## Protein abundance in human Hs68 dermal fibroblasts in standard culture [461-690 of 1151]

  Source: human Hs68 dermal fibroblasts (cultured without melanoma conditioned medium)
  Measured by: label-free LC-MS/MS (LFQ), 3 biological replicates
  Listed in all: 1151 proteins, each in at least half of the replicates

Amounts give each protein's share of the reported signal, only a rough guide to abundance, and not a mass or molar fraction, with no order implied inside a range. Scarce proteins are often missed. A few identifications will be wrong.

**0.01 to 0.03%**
gene	protein_id	protein
ABHD14B	Q96IU4	Putative protein-lysine deacylase ABHD14B
ACAT2	Q9BWD1	Acetyl-CoA acetyltransferase, cytosolic
ADI1	Q9BV57	Acireductone dioxygenase
ADSL	P30566	Adenylosuccinate lyase
ADSS2	P30520	Adenylosuccinate synthetase isozyme 2
AIMP1	Q12904	Aminoacyl tRNA synthase complex-interacting multifunctional protein 1
AK2	P54819	Adenylate kinase 2, mitochondrial
AKAP12	Q02952	A-kinase anchor protein 12
ALDH7A1	P49419	Alpha-aminoadipic semialdehyde dehydrogenase
ALDOC	P09972	Fructose-bisphosphate aldolase C
AP2A1	O95782	AP-2 complex subunit alpha-1
APRT	P07741	Adenine phosphoribosyltransferase
ARHGAP1	Q07960	Rho GTPase-activating protein 1
ARPC1A	Q92747	Actin-related protein 2/3 complex subunit 1A
ATP6V1G1	O75348	V-type proton ATPase subunit G 1
ATP6V1H	Q9UI12	V-type proton ATPase subunit H
BAX	Q07812	Apoptosis regulator BAX
BCAP31	P51572	B-cell receptor-associated protein 31
BLVRB	P30043	Flavin reductase (NADPH)
BPNT1	O95861	3'(2'),5'-bisphosphate nucleotidase 1
CAPNS1	P04632	Calpain small subunit 1
CARHSP1	Q9Y2V2	Calcium-regulated heat-stable protein 1
CBR3	O75828	Carbonyl reductase [NADPH] 3
CCDC80	Q76M96	Coiled-coil domain-containing protein 80
CD44	P16070	CD44 antigen
CDC37	Q16543	Hsp90 co-chaperone Cdc37
COMT	P21964	Catechol O-methyltransferase
CRK	P46108	Adapter molecule crk
CRTAP	O75718	Cartilage-associated protein
CTSZ	Q9UBR2	Cathepsin Z
CYCS	P99999	Cytochrome c
DBN1	Q16643	Drebrin
DDAH2	O95865	Putative hydrolase DDAH2
DDX6	P26196	Probable ATP-dependent RNA helicase DDX6
DENR	O43583	Density-regulated protein
DNM2	P50570	Dynamin-2
DYNC1LI2	O43237	Cytoplasmic dynein 1 light intermediate chain 2
ECHDC1	Q9NTX5	Ethylmalonyl-CoA decarboxylase
EDF1	O60869	Endothelial differentiation-related factor 1
EIF1/EIF1B	P41567	Eukaryotic translation initiation factor 1
ELOB	Q15370	Elongin-B
ELOC	Q15369	Elongin-C
ENO2	P09104	Gamma-enolase
ENSA	O43768	Alpha-endosulfine
FARSA	Q9Y285	Phenylalanine--tRNA ligase alpha subunit
FH	P07954	Fumarate hydratase, mitochondrial
FKBP7	Q9Y680	Peptidyl-prolyl cis-trans isomerase FKBP7
FSTL1	Q12841	Follistatin-related protein 1
FTL	P02792	Ferritin light chain
FUS	P35637	RNA-binding protein FUS
GCN1	Q92616	Stalled ribosome sensor GCN1
GFUS	Q13630	GDP-L-fucose synthase
GLOD4	Q9HC38	Glyoxalase domain-containing protein 4
GRB2	P62993	Growth factor receptor-bound protein 2
GRHPR	Q9UBQ7	Glyoxylate reductase/hydroxypyruvate reductase
GSR	P00390	Glutathione reductase, mitochondrial
GSTM2	P28161	Glutathione S-transferase Mu 2
HAGH	Q16775	Hydroxyacylglutathione hydrolase, mitochondrial
HERC4	Q5GLZ8	Probable E3 ubiquitin-protein ligase HERC4
HEXB	P07686	Beta-hexosaminidase subunit beta
HMGN2	P05204	Non-histone chromosomal protein HMG-17
HNRNPH1	P31943	Heterogeneous nuclear ribonucleoprotein H
HSPA2	P54652	Heat shock-related 70 kDa protein 2
IGFBP7	Q16270	Insulin-like growth factor-binding protein 7
IMPA1	P29218	Inositol monophosphatase 1
IMPDH2	P12268	Inosine-5'-monophosphate dehydrogenase 2
ISG15	P05161	Ubiquitin-like protein ISG15
JPT1	Q9UK76	Jupiter microtubule associated homolog 1
KLC1	Q07866	Kinesin light chain 1
LIMS1	P48059	LIM and senescent cell antigen-like-containing domain protein 1
LRRC47	Q8N1G4	Leucine-rich repeat-containing protein 47
MAP1LC3B/MAP1LC3B2/MAP1LC3A	Q9GZQ8	Microtubule-associated protein 1 light chain 3 beta
MAT2A	P31153	S-adenosylmethionine synthase isoform type-2
MDH2	P40926	Malate dehydrogenase, mitochondrial
NAA10	P41227	N-alpha-acetyltransferase 10
NAA15	Q9BXJ9	N-alpha-acetyltransferase 15, NatA auxiliary subunit
NAMPT	P43490	Nicotinamide phosphoribosyltransferase
NIT2	Q9NQR4	Omega-amidase NIT2
NPLOC4	Q8TAT6	Nuclear protein localization protein 4 homolog
NQO1	P15559	NAD(P)H dehydrogenase [quinone] 1
NSF	P46459	Vesicle-fusing ATPase
NUCB1	Q02818	Nucleobindin-1
NUCB2	P80303	Nucleobindin-2
NUDT5	Q9UKK9	ADP-sugar pyrophosphatase
NUTF2	P61970	Nuclear transport factor 2
OXSR1	O95747	Serine/threonine-protein kinase OSR1
P3H1	Q32P28	Prolyl 3-hydroxylase 1
PAK2	Q13177	Serine/threonine-protein kinase PAK 2
PCNP	Q8WW12	PEST proteolytic signal-containing nuclear protein
PDIA6	Q15084	Protein disulfide-isomerase A6
PDLIM2	Q96JY6	PDZ and LIM domain protein 2
PDXK	O00764	Pyridoxal kinase
PFAS	O15067	Phosphoribosylformylglycinamidine synthase
PFDN2	Q9UHV9	Prefoldin subunit 2
PFN2	P35080	Profilin-2
PGM2	Q96G03	Phosphopentomutase
PHPT1	Q9NRX4	14 kDa phosphohistidine phosphatase
PITPNA	Q00169	Phosphatidylinositol transfer protein alpha isoform
PITPNB	P48739	Phosphatidylinositol transfer protein beta isoform
PLOD3	O60568	Multifunctional procollagen lysine hydroxylase and glycosyltransferase LH3
PMM2	O15305	Phosphomannomutase 2
PPP3CA/PPP3CB	Q08209	Protein phosphatase 3 catalytic subunit alpha
PRKAR1A	P10644	cAMP-dependent protein kinase type I-alpha regulatory subunit
PRMT1	Q99873	Protein arginine N-methyltransferase 1
PSMA2	P25787	Proteasome subunit alpha type-2
PSMB1	P20618	Proteasome subunit beta type-1
PSMB2	P49721	Proteasome subunit beta type-2
PSMB3	P49720	Proteasome subunit beta type-3
PSMB4	P28070	Proteasome subunit beta type-4
PSMB6	P28072	Proteasome subunit beta type-6
PSMC3	P17980	26S proteasome regulatory subunit 6A
PSMC4	P43686	26S proteasome regulatory subunit 6B
PSMD13	Q9UNM6	26S proteasome non-ATPase regulatory subunit 13
PSMD3	O43242	26S proteasome non-ATPase regulatory subunit 3
PSMD6	Q15008	26S proteasome non-ATPase regulatory subunit 6
PSMD7	P51665	26S proteasome non-ATPase regulatory subunit 7
PTGR1	Q14914	Prostaglandin reductase 1
PTGS1	P23219	Prostaglandin G/H synthase 1
PTPA	Q15257	Serine/threonine-protein phosphatase 2A activator
PTPN11	Q06124	Tyrosine-protein phosphatase non-receptor type 11
PYGL	P06737	Glycogen phosphorylase, liver form
QARS1	P47897	Glutamine--tRNA ligase
QDPR	P09417	Dihydropteridine reductase
RAB11B/RAB11A	Q15907	Ras-related protein Rab-11B
RAB1B/RAB1C	Q9H0U4	Ras-related protein Rab-1B
RAB6A	P20340	Ras-related protein Rab-6A
RAC1/RAC3	P63000	Ras-related C3 botulinum toxin substrate 1
RBM3	P98179	RNA-binding protein 3
RCN3	Q96D15	Reticulocalbin-3
RECQL	P46063	ATP-dependent DNA helicase Q1
RPL12	P30050	Large ribosomal subunit protein uL11
RPL13	P26373	Large ribosomal subunit protein eL13
RPL18	Q07020	Large ribosomal subunit protein eL18
RPL23A	P62750	Large ribosomal subunit protein uL23
RPL3	P39023	Large ribosomal subunit protein uL3
RPL31	P62899	Large ribosomal subunit protein eL31
RPL4	P36578	Large ribosomal subunit protein uL4
RPL5	P46777	Large ribosomal subunit protein uL18
RPL7	P18124	Large ribosomal subunit protein uL30
RPL8	P62917	Large ribosomal subunit protein uL2
RPLP0/RPLP0P6	P05388	Large ribosomal subunit protein uL10
RPN1	P04843	Dolichyl-diphosphooligosaccharide--protein glycosyltransferase subunit 1
RPS11	P62280	Small ribosomal subunit protein uS17
RPS12	P25398	Small ribosomal subunit protein eS12
RPS14	P62263	Small ribosomal subunit protein uS11
RPS19	P39019	Small ribosomal subunit protein eS19
RPS20	P60866	Small ribosomal subunit protein uS10
RPS25	P62851	Small ribosomal subunit protein eS25
RPS3	P23396	Small ribosomal subunit protein uS3
RPS3A	P61247	Small ribosomal subunit protein eS1
RRAS2	P62070	Ras-related protein R-Ras2
RTCB	Q9Y3I0	RNA-splicing ligase RtcB homolog
S100A10	P60903	Protein S100-A10
SEC24D	O94855	Protein transport protein Sec24D
SELENBP1	Q13228	Methanethiol oxidase
SERPINE1	P05121	Plasminogen activator inhibitor 1
SFPQ	P23246	Splicing factor, proline- and glutamine-rich
SPARC	P09486	SPARC
SPR	P35270	Sepiapterin reductase
SRI	P30626	Sorcin
SUGT1	Q9Y2Z0	Protein SGT1 homolog
SULF1	Q8IWU6	Extracellular sulfatase Sulf-1
SUMF2	Q8NBJ7	Inactive C-alpha-formylglycine-generating enzyme 2
SUMO4	Q6EEV6	Small ubiquitin-related modifier 4
SYNCRIP	O60506	Heterogeneous nuclear ribonucleoprotein Q
TBCB	Q99426	Tubulin-folding cofactor B
TCEA1	P23193	Transcription elongation factor A protein 1
THY1	P04216	Thy-1 membrane glycoprotein
TIMP3	P35625	Metalloproteinase inhibitor 3
TMED10	P49755	Transmembrane emp24 domain-containing protein 10
TMED9	Q9BVK6	Transmembrane emp24 domain-containing protein 9
TPD52L2	O43399	Tumor protein D54
TSN	Q15631	Translin
TUBB	P07437	Tubulin beta chain
TXNDC12	O95881	Thioredoxin domain-containing protein 12
UBE2I	P63279	SUMO-conjugating enzyme UBC9
UBE2K	P61086	Ubiquitin-conjugating enzyme E2 K
UBE2M	P61081	NEDD8-conjugating enzyme Ubc12
UFM1	P61960	Ubiquitin-fold modifier 1
VAT1	Q99536	Synaptic vesicle membrane protein VAT-1 homolog
WNT5A	P41221	Protein Wnt-5a
XPNPEP1	Q9NQW7	Xaa-Pro aminopeptidase 1

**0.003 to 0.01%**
gene	protein_id	protein
ADK	P55263	Adenosine kinase
APMAP	Q9HDC9	Adipocyte plasma membrane-associated protein
CAPN1	P07384	Calpain-1 catalytic subunit
CCN2	P29279	CCN family member 2
CHORDC1	Q9UHD1	Cysteine and histidine-rich domain-containing protein 1
CKB	P12277	Creatine kinase B-type
COLGALT1	Q8NBJ5	Procollagen galactosyltransferase 1
COX17	Q14061	Cytochrome c oxidase copper chaperone
CPNE3	O75131	Copine-3
CTPS1	P17812	CTP synthase 1
CUTA	O60888	Protein CutA
DCD	P81605	Dermcidin
DCTD	P32321	Deoxycytidylate deaminase
DDX19A/DDX19B	Q9NUU7	ATP-dependent RNA helicase DDX19A
DHX15	O43143	ATP-dependent RNA helicase DHX15
DYNLRB1/DYNLRB2	Q9NP97	Dynein light chain roadblock-type 1
EIF6	P56537	Eukaryotic translation initiation factor 6
ERGIC1	Q969X5	Endoplasmic reticulum-Golgi intermediate compartment protein 1
FDPS	P14324	Farnesyl pyrophosphate synthase
GALK1	P51570	Galactokinase
GNB1/GNB2/GNB4	P62873	Guanine nucleotide-binding protein G(I)/G(S)/G(T) subunit beta-1
GYG1	P46976	Glycogenin-1
HMGN1	P05114	Non-histone chromosomal protein HMG-14
HNRNPAB	Q99729	Heterogeneous nuclear ribonucleoprotein A/B
JPT2	Q9H910	Jupiter microtubule associated homolog 2
MARS1	P56192	Methionine--tRNA ligase, cytoplasmic
MAT2B	Q9NZL9	Methionine adenosyltransferase 2 subunit beta
NAPA	P54920	Alpha-soluble NSF attachment protein
PAPSS1	O43252	Bifunctional 3'-phosphoadenosine 5'-phosphosulfate synthase 1
PFDN5	Q99471	Prefoldin subunit 5
PLPBP	O94903	Pyridoxal phosphate homeostasis protein
PPME1	Q9Y570	Protein phosphatase methylesterase 1
PPP5C	P53041	Serine/threonine-protein phosphatase 5
PXN	P49023	Paxillin
RPL10A	P62906	Large ribosomal subunit protein uL1
RPL15	P61313	Large ribosomal subunit protein eL15
RPL30	P62888	Large ribosomal subunit protein eL30
RPL36	Q9Y3U8	Large ribosomal subunit protein eL36
RPL7A	P62424	Large ribosomal subunit protein eL8
RPS21	P63220	Small ribosomal subunit protein eS21
RTRAF	Q9Y224	RNA transcription, translation and transport factor protein
S100A9	P06702	Protein S100-A9
SEC24C	P53992	Protein transport protein Sec24C
ST13/ST13P4/ST13P5	P50502	Hsc70-interacting protein
STAT3	P40763	Signal transducer and activator of transcription 3
SWAP70	Q9UH65	Switch-associated protein 70
TAX1BP3	O14907	Tax1-binding protein 3
VPS29	Q9UBQ0	Vacuolar protein sorting-associated protein 29